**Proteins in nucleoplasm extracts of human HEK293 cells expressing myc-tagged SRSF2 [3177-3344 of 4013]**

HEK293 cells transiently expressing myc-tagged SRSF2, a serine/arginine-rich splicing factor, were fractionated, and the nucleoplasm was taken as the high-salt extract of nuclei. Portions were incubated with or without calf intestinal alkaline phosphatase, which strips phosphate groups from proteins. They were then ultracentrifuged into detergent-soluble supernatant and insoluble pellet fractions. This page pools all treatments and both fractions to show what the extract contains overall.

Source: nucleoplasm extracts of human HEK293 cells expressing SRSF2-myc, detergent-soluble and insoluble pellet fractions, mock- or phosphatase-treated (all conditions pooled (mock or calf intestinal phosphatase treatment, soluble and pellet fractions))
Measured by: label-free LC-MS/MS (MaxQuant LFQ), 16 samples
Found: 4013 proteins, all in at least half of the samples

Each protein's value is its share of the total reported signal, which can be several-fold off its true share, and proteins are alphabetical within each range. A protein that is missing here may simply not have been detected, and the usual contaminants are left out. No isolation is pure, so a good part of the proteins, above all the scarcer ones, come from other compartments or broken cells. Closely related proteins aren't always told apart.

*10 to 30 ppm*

| Gene name | Description | Known location |
| --- | --- | --- |
| ABRAXAS2 | BRISC complex subunit Abraxas 2 | cytoplasm and nucleus |
| ADAM10 | Disintegrin and metalloproteinase domain-containing protein 10 | cell membrane and Golgi |
| AGTPBP1 | Cytosolic carboxypeptidase 1 | cytoplasm and cytosol |
| AIF1L | Allograft inflammatory factor 1-like | cytoplasm and cytoskeleton |
| ARFGAP1 | ADP-ribosylation factor GTPase-activating protein 1 | cytoplasm and Golgi |
| ARRDC1 | Arrestin domain-containing protein 1 | cell membrane |
| ATG9A | Autophagy-related protein 9A | preautophagosomal structure membrane and cytoplasmic vesicle |
| B3GAT3 | Galactosylgalactosylxylosylprotein 3-beta-glucuronosyltransferase 3 | Golgi |
| BCL2L13 | Bcl-2-like protein 13 | mitochondrion and nucleus |
| BMS1 | Ribosome biogenesis protein BMS1 homolog | nucleus and nucleolus |
| BORCS6 | BLOC-1-related complex subunit 6 | lysosome |
| C19orf47 | Uncharacterized protein C19orf47 |  |
| C9orf40 | Uncharacterized protein C9orf40 |  |
| CCDC85C | Coiled-coil domain-containing protein 85C | cell junction and tight junction |
| CDC123 | Translation initiation factor eIF2 assembly protein | cytoplasm |
| CHMP4A | Charged multivesicular body protein 4a | cytoplasmic vesicle membrane and late endosome membrane |
| CIR1 | Corepressor interacting with RBPJ 1 | nucleus and cytoplasm |
| CNDP2 | Cytosolic non-specific dipeptidase | cytoplasm |
| CNOT10 | CCR4-NOT transcription complex subunit 10 | cytoplasm and nucleus |
| CNPY3 | Protein canopy homolog 3 | endoplasmic reticulum |
| CRLF3 | Cytokine receptor-like factor 3 | cytoplasm |
| CTH | Cystathionine gamma-lyase | cytoplasm |
| CTSA | Lysosomal protective protein | lysosome |
| DCAKD | Dephospho-CoA kinase domain-containing protein |  |
| DDX31 | ATP-dependent DNA helicase DDX31 | nucleus and nucleolus |
| DIMT1 | Dimethyladenosine transferase | nucleus and nucleoplasm |
| DNAJC17 | DnaJ homolog subfamily C member 17 | cytoplasm and nucleus |
| DNM1L | Dynamin-1-like protein | cytoplasm and cytosol |
| DNTTIP1 | Deoxynucleotidyltransferase terminal-interacting protein 1 | nucleus |
| DRG2 | Developmentally-regulated GTP-binding protein 2 | nucleus and cytoplasm |
| DYNC1I1 | Cytoplasmic dynein 1 intermediate chain 1 | cytoplasm and chromosome |
| DYNC2H1 | Cytoplasmic dynein 2 heavy chain 1 | cytoplasm and cytoskeleton |
| EIF4ENIF1 | Eukaryotic translation initiation factor 4E transporter | cytoplasm and p-body |
| ELP2 | Elongator complex protein 2 | cytoplasm and nucleus |
| ESCO2 | N-acetyltransferase ESCO2 | nucleus and chromosome |
| ESRRA | Steroid hormone receptor ERR1 | nucleus and cytoplasm |
| ETV6 | Transcription factor ETV6 | nucleus |
| EXOC4 | Exocyst complex component 4 | midbody and midbody ring |
| FBXO11 | F-box only protein 11 | nucleus and chromosome |
| FKBP14 | Peptidyl-prolyl cis-trans isomerase FKBP14 | endoplasmic reticulum |
| GALNT1 | Polypeptide N-acetylgalactosaminyltransferase 1 | Golgi and secreted |
| GAPVD1 | GTPase-activating protein and VPS9 domain-containing protein 1 | membrane and endosome |
| GBE1 | 1,4-alpha-glucan-branching enzyme |  |
| GFM2 | Ribosome-releasing factor 2, mitochondrial | mitochondrion |
| GNAI3 | Guanine nucleotide-binding protein G(i) subunit alpha-3 | cytoplasm and cell membrane |
| GOLPH3L | Golgi phosphoprotein 3-like | Golgi |
| GOPC | Golgi-associated PDZ and coiled-coil motif-containing protein | cytoplasm and Golgi |
| GPATCH1 | G patch domain-containing protein 1 |  |
| GPS2 | G protein pathway suppressor 2 | nucleus and mitochondrion |
| H1-2 | Histone H1.2 | nucleus and chromosome |
| HELZ | Probable helicase with zinc finger domain | nucleus |
| HMCES | Abasic site processing protein HMCES | chromosome |
| HMOX1 | Heme oxygenase 1 | endoplasmic reticulum |
| HSD17B8 | (3R)-3-hydroxyacyl-CoA dehydrogenase | mitochondrion |
| IFT27 | Intraflagellar transport protein 27 homolog | cell projection and cilium |
| INTS5 | Integrator complex subunit 5 | nucleus and cytoplasm |
| ITCH | E3 ubiquitin-protein ligase Itchy homolog | cell membrane and cytoplasm |
| JUN | Transcription factor Jun | nucleus |
| KIF14 | Kinesin-like protein KIF14 | nucleus and cytoplasm |
| LIPT2 | Octanoyl-[acyl-carrier-protein]:protein N-octanoyltransferase LIPT2, mitochondrial | mitochondrion |
| LLGL2 | LLGL scribble cell polarity complex component 2 | cytoplasm |
| LNPEP | Leucyl-cystinyl aminopeptidase | cell membrane and secreted |
| LSR | Lipolysis-stimulated lipoprotein receptor | cell membrane and cell junction |
| LZTFL1 | Leucine zipper transcription factor-like protein 1 | cytoplasm |
| MAGED2 | Melanoma-associated antigen D2 |  |
| MAU2 | MAU2 chromatid cohesion factor homolog | nucleus and nucleoplasm |
| MED21 | Mediator of RNA polymerase II transcription subunit 21 | nucleus |
| MID1 | E3 ubiquitin-protein ligase Midline-1 | cytoplasm and cytoskeleton |
| MIER1 | Mesoderm induction early response protein 1 | nucleus and cytoplasm |
| MINPP1 | Multiple inositol polyphosphate phosphatase 1 | endoplasmic reticulum and secreted |
| MPP7 | MAGUK p55 subfamily member 7 | membrane and lateral cell membrane |
| MRM2 | rRNA methyltransferase 2, mitochondrial | mitochondrion |
| MRPL34 | Large ribosomal subunit protein bL34m | mitochondrion |
| MTHFR | Methylenetetrahydrofolate reductase (NADPH) |  |
| MVD | Diphosphomevalonate decarboxylase | cytoplasm |
| MYO6 | Unconventional myosin-VI | Golgi and nucleus |
| NDUFA12 | NADH dehydrogenase [ubiquinone] 1 alpha subcomplex subunit 12 | mitochondrion |
| NDUFB7 | NADH dehydrogenase [ubiquinone] 1 beta subcomplex subunit 7 | mitochondrion |
| NFYC | Nuclear transcription factor Y subunit gamma | nucleus |
| NIBAN2 | Protein Niban 2 | cytoplasm and cytosol |
| NOTCH2 | Neurogenic locus notch homolog protein 2 | cell membrane and nucleus |
| NT5C | 5'(3')-deoxyribonucleotidase, cytosolic type | cytoplasm |
| NUBPL | Iron-sulfur cluster transfer protein NUBPL | mitochondrion |
| NUDT9 | ADP-ribose pyrophosphatase, mitochondrial | mitochondrion |
| NUP107 | Nuclear pore complex protein Nup107 | nucleus and nuclear pore complex |
| NUP160 | Nuclear pore complex protein Nup160 | nucleus and nuclear pore complex |
| NUP43 | Nucleoporin Nup43 | chromosome and centromere |
| ODR4 | Protein odr-4 homolog | membrane |
| PAPSS1 | Bifunctional 3'-phosphoadenosine 5'-phosphosulfate synthase 1 |  |
| PARVB | Beta-parvin | cell junction and focal adhesion |
| PDLIM5 | PDZ and LIM domain protein 5 | postsynaptic density and presynapse |
| PI4KA | Phosphatidylinositol 4-kinase alpha | cytoplasm and cell membrane |
| PITPNA | Phosphatidylinositol transfer protein alpha isoform | cytoplasm and nucleus |
| PKMYT1 | Membrane-associated tyrosine- and threonine-specific cdc2-inhibitory kinase | endoplasmic reticulum and Golgi |
| PLAA | Phospholipase A-2-activating protein | nucleus and cytoplasm |
| PMF1 | Polyamine-modulated factor 1 | nucleus and chromosome |
| PMVK | Phosphomevalonate kinase | cytoplasm and cytosol |
| POLR3C | DNA-directed RNA polymerase III subunit RPC3 | nucleus |
| PPP1R2B/PPP1R2 | Protein phosphatase inhibitor 2 family member B |  |
| PPP4C | Serine/threonine-protein phosphatase 4 catalytic subunit | cytoplasm and nucleus |
| PPT2 | Lysosomal thioesterase PPT2 | lysosome |
| PRKAG1 | 5'-AMP-activated protein kinase subunit gamma-1 |  |
| PRKRA | Interferon-inducible double-stranded RNA-dependent protein kinase activator A | cytoplasm and perinuclear region |
| PSMC3IP | Homologous-pairing protein 2 homolog | nucleus |
| PTCD2 | Pentatricopeptide repeat-containing protein 2, mitochondrial | mitochondrion |
| PTGFRN | Prostaglandin F2 receptor negative regulator | endoplasmic reticulum and Golgi |
| PTPN23 | Tyrosine-protein phosphatase non-receptor type 23 | nucleus and cytoplasm |
| PURA | Transcriptional activator protein Pur-alpha | nucleus |
| PURB | Transcriptional regulator protein Pur-beta | nucleus |
| RAB23 | Ras-related protein Rab-23 | cell membrane and cytoplasm |
| RALGAPB | Ral GTPase-activating protein subunit beta |  |
| RAP1GDS1 | Rap1 GTPase-GDP dissociation stimulator 1 | cytoplasm and cytosol |
| RDH13 | Retinol dehydrogenase 13 | mitochondrion |
| RECQL5 | ATP-dependent DNA helicase Q5 | nucleus and nucleoplasm |
| RETREG2 | Reticulophagy regulator 2 | endoplasmic reticulum |
| RFXANK | DNA-binding protein RFXANK | cytoplasm and nucleus |
| RNASEH2B | Ribonuclease H2 subunit B | nucleus |
| RSRC1 | Serine/Arginine-related protein 53 | nucleus and cytoplasm |
| SAAL1 | Protein SAAL1 | nucleus |
| Sal-like | Sal-like protein 2 |  |
| SCYL1 | N-terminal kinase-like protein | cytoplasm and cytoskeleton |
| SERINC1 | Serine incorporator 1 | endoplasmic reticulum |
| SFT2D3 | Vesicle transport protein SFT2C | membrane |
| SH3GLB2 | Endophilin-B2 | cytoplasm |
| SH3PXD2B | SH3 and PX domain-containing protein 2B | cytoplasm and cell projection |
| SIRT5 | NAD-dependent protein deacylase sirtuin-5, mitochondrial | mitochondrion and cytoplasm |
| SIRT6 | NAD-dependent protein deacylase sirtuin-6 | nucleus and chromosome |
| SLC1A3 | Excitatory amino acid transporter 1 | cell membrane |
| SLC25A13 | Electrogenic aspartate/glutamate antiporter SLC25A13, mitochondrial | mitochondrion |
| SLC27A2 | Long-chain fatty acid transport protein 2 | endoplasmic reticulum and peroxisome |
| SLC35B2 | Adenosine 3'-phospho 5'-phosphosulfate transporter 1 | Golgi |
| SLX9 | Ribosome biogenesis protein SLX9 homolog | nucleus and nucleolus |
| SMAD5 | Mothers against decapentaplegic homolog 5 | cytoplasm and nucleus |
| SMARCD3 | SWI/SNF-related matrix-associated actin-dependent regulator of chromatin subfamily D member 3 | nucleus |
| SNRPG/SNRPGP15 | Small nuclear ribonucleoprotein G | cytoplasm and cytosol |
| SRC | Proto-oncogene tyrosine-protein kinase Src | cell membrane and mitochondrion |
| TAF13 | Transcription initiation factor TFIID subunit 13 | nucleus |
| TAMM41 | Phosphatidate cytidylyltransferase, mitochondrial | mitochondrion |
| TAOK2 | Serine/threonine-protein kinase TAO2 | cytoplasmic vesicle membrane and cytoplasm |
| TDRKH | Tudor and KH domain-containing protein | cytoplasm and mitochondrion |
| TFAP2A/TFAP2E/TFAP2B/… | Transcription factor AP-2-alpha | nucleus |
| THEM4 | Acyl-coenzyme A thioesterase THEM4 | cell membrane and cell projection |
| TOLLIP | Toll-interacting protein | cytoplasm and endosome |
| TPD52L2 | Tumor protein D54 |  |
| TRMT1 | tRNA (guanine(26)-N(2))-dimethyltransferase | mitochondrion and nucleus |
| TRPS1 | Zinc finger transcription factor Trps1 | nucleus |
| TSG101 | Tumor susceptibility gene 101 protein | cytoplasm and early endosome membrane |
| TUBB4A | Tubulin beta-4A chain | cytoplasm and cytoskeleton |
| TYMS | Thymidylate synthase | nucleus and cytoplasm |
| UAP1 | UDP-N-acetylhexosamine pyrophosphorylase | cytoplasm and cytosol |
| UBE2O | (E3-independent) E2 ubiquitin-conjugating enzyme | cytoplasm and nucleus |
| UBN1 | Ubinuclein-1 | nucleus and nucleoplasm |
| UBXN7 | UBX domain-containing protein 7 | nucleus |
| USP15 | Ubiquitin carboxyl-terminal hydrolase 15 | cytoplasm and nucleus |
| UTP3 | Something about silencing protein 10 | nucleus and nucleolus |
| UXS1 | UDP-glucuronic acid decarboxylase 1 | Golgi |
| VWA8 | von Willebrand factor A domain-containing protein 8 | mitochondrion and peroxisome |
| WASHC5 | WASH complex subunit 5 | cytoplasm and cytosol |
| WDR11 | WD repeat-containing protein 11 | cytoplasm and cytoskeleton |
| WDR44 | WD repeat-containing protein 44 | cytoplasm and cytosol |
| WDR89 | WD repeat-containing protein 89 |  |
| XPO7 | Exportin-7 | cytoplasm and nucleus |
| XRN1 | 5'-3' exoribonuclease 1 | cytoplasm |
| ZBTB40 | Zinc finger and BTB domain-containing protein 40 | nucleus |
| ZC3H8 | Zinc finger CCCH domain-containing protein 8 | nucleus |
| ZFAND6 | AN1-type zinc finger protein 6 | cytoplasm |
| ZFP91 | E3 ubiquitin-protein ligase ZFP91 | nucleus |
| ZNF516 | Zinc finger protein 516 | nucleus |